## Saccharomyces cerevisiae LSM1-LSM7 complex subunit LSM1 (LSM1)

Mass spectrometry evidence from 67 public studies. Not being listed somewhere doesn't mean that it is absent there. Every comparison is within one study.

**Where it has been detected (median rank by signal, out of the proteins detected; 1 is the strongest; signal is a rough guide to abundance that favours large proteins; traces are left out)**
- cultured cells: no. 1500 of 3300 (59 studies, middle half 1200 to 1900)
- colonies: no. 1700 of 2500 (1 study)

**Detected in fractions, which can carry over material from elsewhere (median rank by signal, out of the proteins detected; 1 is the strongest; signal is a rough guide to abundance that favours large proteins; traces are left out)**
- cultured cells, 6,000 g pellet: no. 620 of 4000 (1 study)
- cultured cells, 1,000 g pellet: no. 660 of 3900 (1 study)
- cultured cells, 12,000 g pellet: no. 670 of 3600 (1 study)
- cultured cells, 3,000 g pellet: no. 760 of 3900 (1 study)
- cultured cells, 24,000 g pellet: no. 840 of 3400 (1 study)

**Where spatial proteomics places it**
- cytosol: yeast cells
- nucleus: yeast cells

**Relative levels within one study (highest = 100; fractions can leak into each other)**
- fractions of cultured cells: whole 100, crude membranes 68, carbonate-washed membranes 12, ER membranes, Rtn1 immunoisolation 11
- fractions of cultured cells: 1,000 g pellet 100, 6,000 g pellet 98, 3,000 g pellet 81, 12,000 g pellet 65, down to cytosol 17

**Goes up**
- nitrogen limitation (C/N 30) vs carbon limitation — Saccharomyces cerevisiae chemostat cultures at dilution rate 0.2 per hour — 1.6-fold (n=2)
- nitrogen limitation (C/N 50) vs carbon limitation — Saccharomyces cerevisiae chemostat cultures at dilution rate 0.2 per hour — 2-fold (n=2)
- Hsf1 depletion with Msn2/Msn4 deletion vs control strain, at 42 °C for 30 min — Saccharomyces cerevisiae anchor-away strain cells — 2.5-fold (n=3)

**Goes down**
- 42 °C for 30 min then recovery at 25 °C vs 25 °C — soluble fraction of Saccharomyces cerevisiae cultures — 2.5-fold (n=3)

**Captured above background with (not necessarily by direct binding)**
- Dhh1-TAP pull-down vs total extract — TAP-tag purifications from Saccharomyces cerevisiae cells vs total protein extract of Saccharomyces cerevisiae cells — 9700-fold (n=3)
- Lsm1-TAP pull-down vs total extract — TAP-tag purifications from Saccharomyces cerevisiae cells vs total protein extract of Saccharomyces cerevisiae cells — 12000-fold (n=3)
- Lsm7-TAP pull-down vs total extract — TAP-tag purifications from Saccharomyces cerevisiae cells vs total protein extract of Saccharomyces cerevisiae cells — 12000-fold (n=3)
- Pab1-TAP pull-down vs total extract — TAP-tag purifications from Saccharomyces cerevisiae cells vs total protein extract of Saccharomyces cerevisiae cells — 25-fold (n=3)
- Pat1-TAP pull-down vs total extract — TAP-tag purifications from Saccharomyces cerevisiae cells vs total protein extract of Saccharomyces cerevisiae cells — 4500-fold (n=3)
- eIF2A-TAP pull-down vs total lysate input — Saccharomyces cerevisiae eIF2A-TAP strain with catalytic-dead Xrn1 (D206A), grown in YPGlu medium — 21-fold (n=6)
- Xrn1-TAP eluate vs total cell extract, post-diauxic shift — Xrn1-TAP affinity purifications from Saccharomyces cerevisiae (BY4741 background) vs total cell extracts of Saccharomyces cerevisiae Xrn1-TAP strain (BY4741 background) — 13-fold (n=3)